PF3D7_1213200 (Mediator of RNA polymerase II transcription subunit 18, putative) in Plasmodium falciparum [Q8I5S3]

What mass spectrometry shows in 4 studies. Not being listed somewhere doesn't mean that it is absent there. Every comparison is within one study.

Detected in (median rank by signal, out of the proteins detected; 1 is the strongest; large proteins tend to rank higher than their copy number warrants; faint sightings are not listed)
- asexual blood stage (Plasmodium falciparum with Homo sapiens) | #1600 of 5900 (1 study)
- cultured cells | #1700 of 3800 (2 studies, 1500 to 1900)
- gametocytes | #2000 of 4300 (1 study)

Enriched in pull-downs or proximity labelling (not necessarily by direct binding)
- PfSAMS-GFP-BirA pull-down vs wild-type NF54 control pull-down [streptavidin pull-downs from schizont-stage Plasmodium falciparum NF54 parasites cultured in human erythrocytes]: quantified only in PfSAMS BioID (n=3)